KLK9 (Kallikrein-9) in Homo sapiens

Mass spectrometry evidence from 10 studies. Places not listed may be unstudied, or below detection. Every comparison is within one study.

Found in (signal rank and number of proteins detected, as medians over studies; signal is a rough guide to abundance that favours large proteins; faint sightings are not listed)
stratum corneum | rank 120 of 3500 (1 study)
organotypic epidermis | rank 760 of 6700 (1 study)
epidermis | rank 810 of 1400 (2 studies, 550 to 1100)
skin organoid epidermis | rank 1900 of 7100 (1 study)
skin | rank 1200 of 1700 (3 studies, 200 to 1200)
N/TERT-1 keratinocytes | rank 3400 of 6900 (1 study)
head and neck squamous cell carcinoma tumor | rank 5200 of 9200 (1 study)